## gdhA2, glutamate dehydrogenase (NADP, Haloferax volcanii [HVO_1453]

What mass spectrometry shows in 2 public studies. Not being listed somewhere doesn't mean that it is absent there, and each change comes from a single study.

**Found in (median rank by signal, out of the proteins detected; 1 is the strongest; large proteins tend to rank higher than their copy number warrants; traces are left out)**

cultured cells: #280 of 2200 (1 study)

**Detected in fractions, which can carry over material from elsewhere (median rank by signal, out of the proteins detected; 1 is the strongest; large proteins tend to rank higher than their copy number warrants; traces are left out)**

cultured cells, soluble fraction: #480 of 2200 (1 study)
cultured cells, membranes: #600 of 2200 (1 study)